**EMC1 – ER membrane protein complex subunit 1 in Equus caballus**

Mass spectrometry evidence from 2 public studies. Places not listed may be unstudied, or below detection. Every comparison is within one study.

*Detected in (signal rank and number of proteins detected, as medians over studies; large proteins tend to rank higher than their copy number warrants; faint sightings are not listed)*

left ventricle  rank 840 of 4500 (1 study)
right atrium  rank 940 of 4800 (1 study)
right ventricle  rank 1000 of 4600 (1 study)
left atrium  rank 1200 of 4500 (1 study)
myofibroblasts  rank 1900 of 3200 (1 study)